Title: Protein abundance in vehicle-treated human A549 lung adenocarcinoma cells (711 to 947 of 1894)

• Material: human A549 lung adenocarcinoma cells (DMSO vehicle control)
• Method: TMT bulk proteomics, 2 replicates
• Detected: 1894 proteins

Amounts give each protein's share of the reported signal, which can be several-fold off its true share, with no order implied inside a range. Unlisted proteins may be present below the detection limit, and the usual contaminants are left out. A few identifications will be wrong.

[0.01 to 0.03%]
gene	name
ACOX1	Peroxisomal acyl-coenzyme A oxidase 1
ACSL3	Fatty acid CoA ligase Acsl3
ACTR1A	Alpha-centractin
ADSS2	Adenylosuccinate synthetase isozyme 2
AGR2	Anterior gradient protein 2 homolog
AIMP1	Aminoacyl tRNA synthase complex-interacting multifunctional protein 1
ALDH1A3	Retinaldehyde dehydrogenase 3
ALDH1B1	Aldehyde dehydrogenase X, mitochondrial
ALDH9A1	4-trimethylaminobutyraldehyde dehydrogenase
ANP32E	Acidic leucine-rich nuclear phosphoprotein 32 family member E
ANXA7	Annexin A7
APRT	Adenine phosphoribosyltransferase
ARF3	ADP-ribosylation factor 3
ARF4	ADP-ribosylation factor 4
ARHGAP1	Rho GTPase-activating protein 1
ARL1	ADP-ribosylation factor-like protein 1
ARL6IP1	ADP-ribosylation factor-like protein 6-interacting protein 1
ARPC3	Actin-related protein 2/3 complex subunit 3
ATAD3A	ATPase family AAA domain-containing protein 3A
ATP5F1D	ATP synthase F(1) complex subunit delta, mitochondrial
ATP5MG	ATP synthase F(0) complex subunit g, mitochondrial
ATP6V1A	V-type proton ATPase catalytic subunit A
ATXN2L	Ataxin-2-like protein
BCLAF1	Bcl-2-associated transcription factor 1
BOLA2	BolA-like protein 2
BRIX1	Ribosome biogenesis protein BRX1 homolog
BTF3	Transcription factor BTF3
CALD1	Caldesmon
CAPG	Macrophage-capping protein
CAPN1	Calpain-1 catalytic subunit
CAPZA2	F-actin-capping protein subunit alpha-2
CD59	CD59 glycoprotein
CES1	Liver carboxylesterase 1
CFL2	Cofilin-2
CHCHD3	MICOS complex subunit MIC19
CNBP	CCHC-type zinc finger nucleic acid binding protein
CNDP2	Cytosolic non-specific dipeptidase
CNP	2',3'-cyclic-nucleotide 3'-phosphodiesterase
COPS2	COP9 signalosome complex subunit 2
COPZ1	Coatomer subunit zeta-1
CORO1B	Coronin-1B
COX6B1	Cytochrome c oxidase subunit 6B1
COX6C	Cytochrome c oxidase subunit 6C
CPSF6	Cleavage and polyadenylation specificity factor subunit 6
CTSL	Procathepsin L
CYB5R3	NADH-cytochrome b5 reductase 3
CYC1	Cytochrome c1, heme protein, mitochondrial
DCTN2	Dynactin subunit 2
DDT	D-dopachrome decarboxylase
DDX18	ATP-dependent RNA helicase DDX18
DDX19A	ATP-dependent RNA helicase DDX19A
DDX6	Probable ATP-dependent RNA helicase DDX6
DECR1	2,4-dienoyl-CoA reductase [(3E)-enoyl-CoA-producing], mitochondrial
DEK	Protein DEK
DLAT	Dihydrolipoyllysine-residue acetyltransferase component of pyruvate dehydrogenase complex, mitochondrial
DNAJC7	DnaJ homolog subfamily C member 7
DNM1L	Dynamin-1-like protein
DUT	Deoxyuridine 5'-triphosphate nucleotidohydrolase, mitochondrial
DYNLL1	Dynein light chain 1, cytoplasmic
EEF1A2	Elongation factor 1-alpha 2
EEF1E1	Eukaryotic translation elongation factor 1 epsilon-1
EIF2AK2	Interferon-induced, double-stranded RNA-activated protein kinase
EIF3D	Eukaryotic translation initiation factor 3 subunit D
EIF3J	Eukaryotic translation initiation factor 3 subunit J
EIF3K	Eukaryotic translation initiation factor 3 subunit K
EIF4E	Eukaryotic translation initiation factor 4E
EIF4G2	Eukaryotic translation initiation factor 4 gamma 2
EIF5	Eukaryotic translation initiation factor 5
EIF5B	Eukaryotic translation initiation factor 5B
ELAVL1	ELAV-like protein 1
ERGIC1	Endoplasmic reticulum-Golgi intermediate compartment protein 1
ERO1A	ERO1-like protein alpha
ERP44	Endoplasmic reticulum resident protein 44
ESD	S-formylglutathione hydrolase
ESYT1	Extended synaptotagmin-1
EWSR1	RNA-binding protein EWS
FHL2	Four and a half LIM domains protein 2
FKBP1A	Peptidyl-prolyl cis-trans isomerase FKBP1A
FKBP2	Peptidyl-prolyl cis-trans isomerase FKBP2
FTSJ3	pre-rRNA 2'-O-ribose RNA methyltransferase FTSJ3
FXR1	RNA-binding protein FXR1
GALNT2	Polypeptide N-acetylgalactosaminyltransferase 2
GCLM	Glutamate--cysteine ligase regulatory subunit
GLRX	Glutaredoxin-1
GNB2	Guanine nucleotide-binding protein G(I)/G(S)/G(T) subunit beta-2
GNL3	Guanine nucleotide-binding protein-like 3
GNPDA1	Glucosamine-6-phosphate deaminase 1
GPRC5A	Retinoic acid-induced protein 3
GRWD1	Glutamate-rich WD repeat-containing protein 1
GSTK1	Glutathione S-transferase kappa 1
GTF2I	General transcription factor II-I
H1-0	Histone H1.0
H3-7	Histone H3-7
HACD3	Very-long-chain (3R)-3-hydroxyacyl-CoA dehydratase 3
HEXB	Beta-hexosaminidase subunit beta
HK1	Hexokinase-1
HMGB2	High mobility group protein B2
HMGB3	High mobility group protein B3
HP1BP3	Heterochromatin protein 1-binding protein 3
HSD17B4	Peroxisomal multifunctional enzyme type 2
HSDL2	Hydroxysteroid dehydrogenase-like protein 2
HSPA2	Heat shock-related 70 kDa protein 2
HTATIP2	Protein HTATIP2
ITGA2	Integrin alpha-2
KLC1	Kinesin light chain 1
LMAN2	Vesicular integral-membrane protein VIP36
M6PR	Cation-dependent mannose-6-phosphate receptor
MAGEA4	Melanoma-associated antigen 4
MARCKS	Myristoylated alanine-rich C-kinase substrate
MBNL1	Muscleblind-like protein 1
MCM5	DNA replication licensing factor MCM5
MT2A	Metallothionein-2
MTCH2	Mitochondrial carrier homolog 2
NAA15	N-alpha-acetyltransferase 15, NatA auxiliary subunit
NAP1L4	Nucleosome assembly protein 1-like 4
NCBP1	Nuclear cap-binding protein subunit 1
NDUFA4	Cytochrome c oxidase subunit NDUFA4
NDUFAB1	Acyl carrier protein, mitochondrial
NDUFS1	NADH-ubiquinone oxidoreductase 75 kDa subunit, mitochondrial
NDUFV1	NADH dehydrogenase [ubiquinone] flavoprotein 1, mitochondrial
NIP7	60S ribosome subunit biogenesis protein NIP7 homolog
NIT2	Omega-amidase NIT2
NLN	Neurolysin, mitochondrial
NMT1	Glycylpeptide N-tetradecanoyltransferase 1
NNMT	Nicotinamide N-methyltransferase
NOC2L	Nucleolar complex protein 2 homolog
NOC3L	Nucleolar complex protein 3 homolog
NOMO2	BOS complex subunit NOMO2
NPC2	NPC intracellular cholesterol transporter 2
NSUN2	RNA cytosine C(5)-methyltransferase NSUN2
NUCB1	Nucleobindin-1
NUCKS1	Nuclear ubiquitous casein and cyclin-dependent kinase substrate 1
NUMA1	Nuclear mitotic apparatus protein 1
OAT	Ornithine aminotransferase, mitochondrial
PAFAH1B2	Platelet-activating factor acetylhydrolase IB subunit alpha2
PAFAH1B3	Platelet-activating factor acetylhydrolase IB subunit alpha1
PCBD1	Pterin-4-alpha-carbinolamine dehydratase
PCNP	PEST proteolytic signal-containing nuclear protein
PCYOX1	Prenylcysteine oxidase 1
PDAP1	28 kDa heat- and acid-stable phosphoprotein
PDLIM5	PDZ and LIM domain protein 5
PFDN2	Prefoldin subunit 2
PFDN5	Prefoldin subunit 5
PHF5A	PHD finger-like domain-containing protein 5A
PLOD2	Procollagen-lysine,2-oxoglutarate 5-dioxygenase 2
PMPCA	Mitochondrial-processing peptidase subunit alpha
PNPT1	Polyribonucleotide nucleotidyltransferase 1, mitochondrial
PON2	Serum paraoxonase/arylesterase 2
PPA2	Inorganic pyrophosphatase 2, mitochondrial
PPME1	Protein phosphatase methylesterase 1
PRDX2	Peroxiredoxin-2
PRMT5	Protein arginine N-methyltransferase 5
PRPS1	Ribose-phosphate pyrophosphokinase 1
PSIP1	PC4 and SFRS1-interacting protein
PSMA2	Proteasome subunit alpha type-2
PSMB3	Proteasome subunit beta type-3
PSMB4	Proteasome subunit beta type-4
PSMC5	26S proteasome regulatory subunit 8
PSMD4	26S proteasome non-ATPase regulatory subunit 4
PSMD5	26S proteasome non-ATPase regulatory subunit 5
PSMD8	26S proteasome non-ATPase regulatory subunit 8
PSME2	Proteasome activator complex subunit 2
PTPN1	Tyrosine-protein phosphatase non-receptor type 1
RAB1B	Ras-related protein Rab-1B
RAB5C	Ras-related protein Rab-5C
RAE1	mRNA export factor RAE1
RALY	RNA-binding protein Raly
RANBP2	E3 SUMO-protein ligase RanBP2
RAP1B	Ras-related protein Rap-1b
RBM25	RNA-binding protein 25
RBM39	RNA-binding protein 39
RBM8A	RNA-binding protein 8A
RCC1	Regulator of chromosome condensation
RIC8A	Chaperone Ric-8A
RNPEP	Aminopeptidase B
RPN2	Dolichyl-diphosphooligosaccharide--protein glycosyltransferase subunit 2
RPS15	Small ribosomal subunit protein uS19
RPS27	Small ribosomal subunit protein eS27
RRP12	RRP12-like protein
SAFB	Scaffold attachment factor B1
SAMM50	Sorting and assembly machinery component 50 homolog
SAP18	Histone deacetylase complex subunit SAP18
SARS1	Serine--tRNA ligase, cytoplasmic
SEC13	Protein SEC13 homolog
SEC31A	Protein transport protein Sec31A
SEC61A1	Protein transport protein Sec61 subunit alpha isoform 1
SEPTIN7	Septin-7
SERPINB1	Leukocyte elastase inhibitor
SF3B5	Splicing factor 3B subunit 5
SGTA	Small glutamine-rich tetratricopeptide repeat-containing protein alpha
SH3BGRL3	SH3 domain-binding glutamic acid-rich-like protein 3
SLC1A5	Neutral amino acid transporter B(0)
SLC25A24	Mitochondrial adenyl nucleotide antiporter SLC25A24
SLC25A6	ADP/ATP translocase 3
SMS	Spermine synthase
SNRPA	U1 small nuclear ribonucleoprotein A
SNRPD1	Small nuclear ribonucleoprotein Sm D1
SNRPD2	Small nuclear ribonucleoprotein Sm D2
SNRPD3	Small nuclear ribonucleoprotein Sm D3
SNU13	NHP2-like protein 1
SOD2	Superoxide dismutase [Mn], mitochondrial
SRI	Sorcin
SRP14	Signal recognition particle 14 kDa protein
SRP9	Signal recognition particle 9 kDa protein
SRPRB	Signal recognition particle receptor subunit beta
SSR4	Translocon-associated protein subunit delta
STT3A	Dolichyl-diphosphooligosaccharide--protein glycosyltransferase subunit STT3A
SUGT1	Protein SGT1 homolog
SUMO1	Small ubiquitin-related modifier 1
SUPT5H	Transcription elongation factor SPT5
TAF15	TATA-binding protein-associated factor 2N
TARDBP	TAR DNA-binding protein 43
TFG	Protein TFG
TMED7	Transmembrane emp24 domain-containing protein 7
TMOD3	Tropomodulin-3
TOP1	DNA topoisomerase 1
TOP2A	DNA topoisomerase 2-alpha
TPD52	Tumor protein D52
TPD52L2	Tumor protein D54
TPM3	Tropomyosin alpha-3 chain
TRMT10C	tRNA methyltransferase 10 homolog C
TSPO	Translocator protein
TUBB4B	Tubulin beta-4B chain
TWF2	Twinfilin-2
TXNDC17	Thioredoxin domain-containing protein 17
UBE2D3	Ubiquitin-conjugating enzyme E2 D3
UBE2V1	Ubiquitin-conjugating enzyme E2 variant 1
UGGT1	UDP-glucose:glycoprotein glucosyltransferase 1
UMPS	Uridine 5'-monophosphate synthase
UNC45A	Protein unc-45 homolog A
UQCRQ	Cytochrome b-c1 complex subunit 8
USP14	Ubiquitin carboxyl-terminal hydrolase 14
VAPB	Vesicle-associated membrane protein-associated protein B/C
VAT1	Synaptic vesicle membrane protein VAT-1 homolog
YWHAH	14-3-3 protein eta
ZMPSTE24	CAAX prenyl protease 1 homolog
ZYX	Zyxin